## npm2b Nucleophosmin/nucleoplasmin, 2b, Danio rerio

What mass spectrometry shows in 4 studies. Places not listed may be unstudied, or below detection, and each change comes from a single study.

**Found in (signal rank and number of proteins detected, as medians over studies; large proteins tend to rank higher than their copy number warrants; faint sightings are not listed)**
- embryo [#410 of 3800 (1 study)]
- larval trunk [#510 of 5700 (1 study)]
- endothelial cells [#640 of 2000 (1 study)]
- larva [#1700 of 6000 (1 study)]